SLC4A10 Anion exchange protein, Macaca mulatta [F7FN49]

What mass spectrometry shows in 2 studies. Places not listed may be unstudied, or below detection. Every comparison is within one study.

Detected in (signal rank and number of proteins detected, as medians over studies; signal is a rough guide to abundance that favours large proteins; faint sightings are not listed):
supramarginal gyrus — rank 630 of 6200 (1 study)
superior temporal gyrus — rank 680 of 6000 (1 study)
frontal pole — rank 760 of 6000 (1 study)
hippocampus — rank 920 of 5800 (1 study)
primary visual cortex — rank 620 of 1200 (1 study)
dorsolateral prefrontal cortex — rank 700 of 1100 (1 study)
entorhinal cortex — rank 770 of 1300 (1 study)